# Plcb2 (1-phosphatidylinositol 4,5-bisphosphate phosphodiesterase beta-2) in Mus musculus

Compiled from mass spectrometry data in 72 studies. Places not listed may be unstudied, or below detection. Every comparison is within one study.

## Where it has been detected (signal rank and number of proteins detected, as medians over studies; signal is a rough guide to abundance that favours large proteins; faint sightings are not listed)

* bone marrow neutrophils | #560 of 4000 (3 studies, 420 to 1800)
* blood myeloid cells | #770 of 6000 (1 study)
* cortical GFP-negative cells | #950 of 4700 (1 study)
* lung neutrophils | #1100 of 4000 (2 studies, 570 to 1600)
* blood progenitor cells | #1600 of 8300 (1 study)
* synovial fluid cells | #990 of 3100 (1 study)
* alveolar macrophages | #1500 of 4000 (1 study)
* lineage-negative bone marrow cells | #1500 of 4000 (1 study)
* bone marrow | #2100 of 6200 (3 studies, 1400 to 2900)
* osteoclasts | #1600 of 3400 (1 study)
* Hoxb8-derived neutrophils | #1700 of 3900 (1 study)
* preMegE bone marrow progenitors | #1900 of 4200 (1 study)
* BV-2 cells | #2200 of 5300 (2 studies, 1400 to 2900)
* mast cells | #2500 of 6600 (1 study)
* Hoxb8 progenitor cells | #2200 of 4800 (1 study)
* B cells | #2600 of 6800 (2 studies, 2000 to 3200)
* forearm bone | #2600 of 6400 (1 study)
* AML cells | #2500 of 5600 (1 study)
* femur | #2600 of 6200 (1 study)
* pelvis | #2600 of 6100 (1 study)
* calvaria | #2300 of 4600 (1 study)
* bone marrow-derived dendritic cells | #2000 of 3200 (1 study)
* CD4+ T cells | #3000 of 7100 (3 studies, 2800 to 3100)
* Ba/F3 cells | #2600 of 5300 (2 studies, 2100 to 3100)
* MutuDC cells | #3000 of 6400 (1 study)
* IMG microglial cells | #3500 of 7700 (2 studies, 2600 to 4400)
* spleen B cells | #3100 of 5900 (2 studies, 2900 to 3300)
* naive CD8+ T cells | #2700 of 4300 (1 study)
* thymus | #3600 of 8000 (1 study)
* naive CD4+ T cells | #2600 of 3800 (1 study)
* bone marrow inflammatory monocytes | #3500 of 6700 (1 study)
* leukemia stem cells | #3300 of 6100 (2 studies, 2400 to 4200)
* spinal cord macrophages | #4000 of 8400 (1 study)
* natural killer cells | #3000 of 4600 (1 study)
* liver-recruited macrophages | #3000 of 4600 (1 study)
* peritoneal mast cells | #3100 of 4700 (1 study)
* preCFU-E bone marrow progenitors | #3000 of 4400 (1 study)
* microglia | #3700 of 6300 (5 studies, 2700 to 6700)
* bone marrow-derived macrophages | #3900 of 7100 (4 studies, 2400 to 4900)
* immortalized macrophages | #3300 of 4900 (1 study)
* preosteoclasts | #3600 of 5600 (1 study)
* spleen | #3900 of 6300 (6 studies, 2100 to 5700)
* hippocampus | #4100 of 6800 (1 study)
* γδT17 cells | #4000 of 6100 (1 study)
* Th17 cells | #4000 of 6000 (1 study)
* CD8+ T cells | #4400 of 6800 (3 studies, 630 to 4500)
* immortalized bone marrow-derived macrophages | #4400 of 6300 (1 study)
* Th2 cells | #4800 of 7200 (1 study)
* glomeruli | #6200 of 9700 (1 study)

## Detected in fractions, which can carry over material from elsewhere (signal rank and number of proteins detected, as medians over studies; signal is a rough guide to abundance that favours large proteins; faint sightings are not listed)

* bone marrow neutrophils, neutrophil extracellular traps | #1000 of 4600 (1 study)

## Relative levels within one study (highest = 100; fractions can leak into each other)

* BV-2 cells 100, microglia 19, cultured microglia 1
* bone marrow 100, spleen 37, lung 27

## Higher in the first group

* mouse embryonic fibroblasts and early iPSC colonies during reprogramming with Yamanaka factors | CYLD-deficient vs wild-type, day 4 of reprogramming | 1.6-fold (n=3)
* neutrophils differentiated from mouse Hoxb8 cells for 4 days vs mouse Hoxb8 cell-derived progenitors, before differentiation | day 4 neutrophils vs day 0 progenitors, control cells | 1.6-fold (n=3)
* liver of mice | CDAHFD vs regular chow | quantified only in CDAHFD (n=6)

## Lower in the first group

* primary B cells from mouse lymph nodes, activated in culture | LPS + IL-4 stimulation vs naive | 2.9-fold (n=3)
* primary B cells from mouse lymph nodes | activated vs naive | 2.5-fold (n=3)
* CD19+ B cells sorted from lymph nodes of adult C57BL/6 mice | LPS and IL-4 (24 h) vs naive | 2.2-fold (n=3)
* B cells purified from lymph nodes of adult C57BL/6 mice | anti-CD40 + IL-4 (40 h) vs naive | 4.5-fold (n=3)
* B cells purified from lymph nodes of adult C57BL/6 mice | anti-IgM (40 h) vs naive | 1.9-fold (n=3)
* B cells purified from lymph nodes of adult C57BL/6 mice | anti-IgM + anti-CD40 (40 h) vs naive | 2.3-fold (n=3)
* B cells purified from lymph nodes of adult C57BL/6 mice | anti-IgM + anti-CD40 + IL-4 (40 h) vs naive | 22-fold (n=3)
* B cells purified from lymph nodes of adult C57BL/6 mice | anti-IgM + IL-4 (40 h) vs naive | 12-fold (n=3)
* FACS-sorted blood progenitor cells from mice | GATA-2 -77 enhancer mutant vs wild type | 2-fold (n=3)
* primary CD4+ T cells from mice transduced with an empty vector | CD3/CD28 activation for 24 h vs non-stimulated, empty vector | 1.7-fold (n=4)
* primary CD4+ T cells from mice transduced with an empty vector | CD3/CD28 activation for 48 h vs non-stimulated, empty vector | 1.8-fold (n=4)
* CD8+ T cells from wild-type mice | CD3/CD28 stimulation for 48 h vs not stimulated, Foxk1 knockout | 2.5-fold (n=4)
* leukemia stem cell-enriched GFP+Kit+ bone marrow cells from mice transplanted with LSK cells transduced with an oncogene | AML1-ETO-driven vs MLL-AF9-driven leukemia | 3.5-fold (n=4)
* CD11b-positive microglia isolated from cerebrum of mice | APP NL-G-F knock-in vs wild type, 12 months old | 1.7-fold (n=3)
* MutuDC dendritic cell line from mouse | CpG vs mock | 1.9-fold (n=3)
* subcutaneous white adipose tissue of male C57BL/6J mice | cold (5 °C) vs thermoneutral (30 °C), 3 weeks | 1.6-fold (n=5)

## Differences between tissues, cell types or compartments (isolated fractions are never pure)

* Mus musculus | GFP-positive interneurons vs GFP-negative cells, both sham | 13-fold lower (n=6)
* Mus musculus | cTECs vs mTECs | 3.1-fold lower (n=3)
* Mus musculus | preCFU-E vs preMegE, both wild type | 2.7-fold lower (n=3)

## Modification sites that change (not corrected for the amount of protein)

* S472 phosphorylation (A3KGF7): mouse Ba/F3 pro-B cells expressing JAK2 | EPO vs untreated, wild-type JAK2 | 1.5-fold higher (n=4)